== glyS, Glycine--tRNA ligase beta subunit, Rhizobium favelukesii ==

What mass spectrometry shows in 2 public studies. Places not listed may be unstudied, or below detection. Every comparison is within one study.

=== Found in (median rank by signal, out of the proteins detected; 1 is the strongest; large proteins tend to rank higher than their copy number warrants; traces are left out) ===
• cultured cells — no. 510 of 3300 (1 study)

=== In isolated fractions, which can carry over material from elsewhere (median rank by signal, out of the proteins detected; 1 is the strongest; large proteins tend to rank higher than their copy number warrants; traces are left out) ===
• cultured cells, membranes — no. 180 of 2800 (1 study)
• cultured cells, cytosol — no. 370 of 1800 (1 study)